## Metabolites identified in raw chicken breast (Gallus gallus) by LC-MS/MS

Raw chicken breast muscle was extracted with ethanol and analysed by reverse-phase liquid chromatography with positive-mode tandem mass spectrometry as part of a global food metabolomics survey. Compounds were annotated by matching fragment spectra to libraries, which captures only some of the metabolites present.

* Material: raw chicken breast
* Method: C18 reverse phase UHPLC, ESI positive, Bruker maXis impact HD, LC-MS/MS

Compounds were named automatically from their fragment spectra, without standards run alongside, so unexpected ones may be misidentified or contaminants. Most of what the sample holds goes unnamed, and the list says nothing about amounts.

* Anserine
* Carnosine
* Creatine
* Histidine
* Phenylalanine
* Tryptophan
* Tyrosine

Carnosine and its methylated form anserine are histidine-containing dipeptides that are characteristic of vertebrate skeletal muscle and are especially abundant in poultry breast. Creatine, the substrate of the muscle phosphocreatine energy buffer, was also annotated.